## cypB – Bifunctional cytochrome P450/NADPH--P450 reductase 2 in Bacillus subtilis

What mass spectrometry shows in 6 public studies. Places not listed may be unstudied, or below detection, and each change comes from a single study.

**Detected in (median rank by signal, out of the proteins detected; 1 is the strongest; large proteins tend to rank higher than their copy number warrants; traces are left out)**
  cultured cells; #770 of 1700 (5 studies, 700 to 1200)
  pellicle biofilm; #1100 of 2500 (1 study)

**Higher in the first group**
  Bacillus subtilis strain 168 (KM0) cells grown in mineral salt medium | 75 g/L surfactin (10 min) vs untreated | 3.9× (n=3)
  Bacillus subtilis PY79 wild-type cells | 3% ethanol (60 min) vs untreated | 2.1× (n=3)
  Bacillus subtilis PY79 cells with clean deletion of rsbRA-rsbS and all other stressosome components | 3% ethanol (60 min) vs untreated, in stressosome deletion strain | 2.6× (n=3)
  Bacillus subtilis PY79 cells with stop codons in rsbRA and rsbS and deletion of other stressosome components | 3% ethanol (60 min) vs untreated, in rsbRA/rsbS stop-codon strain | 2.4× (n=3)
  Bacillus subtilis cultures grown in LB medium at 37 °C | 15 min at 54 °C vs before heat shock, wild type | 2.9× (n=3)
  Bacillus subtilis cultures grown in LB medium at 37 °C | 30 min at 54 °C vs before heat shock, wild type | 3.1× (n=3)
  Bacillus subtilis cultures grown in LB medium at 37 °C | 60 min at 54 °C vs before heat shock, wild type | 2× (n=3)
  Bacillus subtilis cultures grown in LB medium at 37 °C | 15 min at 54 °C vs before heat shock, ymcA deletion | 4× (n=3); this study has 2 more such comparisons

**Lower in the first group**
  Bacillus subtilis cultures grown in LB medium at 37 °C | ymcA deletion vs wild type, before heat shock | 2.7× (n=3)